Slc24a1, Sodium/potassium/calcium exchanger 1, Mus musculus [Q91WD8]

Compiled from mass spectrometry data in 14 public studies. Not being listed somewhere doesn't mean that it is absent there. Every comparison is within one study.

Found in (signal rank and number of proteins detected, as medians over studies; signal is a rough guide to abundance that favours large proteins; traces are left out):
• retina — #680 of 2700 (12 studies, middle half 290 to 950)

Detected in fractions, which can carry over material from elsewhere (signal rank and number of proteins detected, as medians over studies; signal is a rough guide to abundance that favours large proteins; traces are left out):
• retina, membranes — #260 of 2600 (2 studies, 210 to 310)

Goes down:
• Rho P23H/WT retinitis pigmentosa model vs wild type, in retinas of adult C57BL/6J mice: 3-fold (n=8)
• rd10 retinal degeneration vs wild type, both dark-reared, in retina of dark-reared C57BL/6J mice at about postnatal day 37: 3.8-fold (n=4)